pfn1 (Profilin), Danio rerio [E7F0A1]

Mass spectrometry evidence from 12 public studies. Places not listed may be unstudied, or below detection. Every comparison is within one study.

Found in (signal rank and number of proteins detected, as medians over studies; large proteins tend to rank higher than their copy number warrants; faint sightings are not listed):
* endothelial cells [#28 of 2000 (1 study)]
* larval trunk [#80 of 5700 (1 study)]
* sperm [#240 of 4700 (1 study)]
* atrium [#510 of 5300 (1 study)]
* eye [#450 of 2700 (1 study)]
* ventricle [#960 of 5000 (1 study)]
* embryo [#720 of 2700 (2 studies, 220 to 1200)]
* testis [#470 of 1100 (1 study)]
* gastrointestinal tract [#590 of 1700 (1 study)]
* liver [#1400 of 5200 (1 study)]
* larva [#720 of 1300 (1 study)]
* heart [#730 of 1200 (1 study)]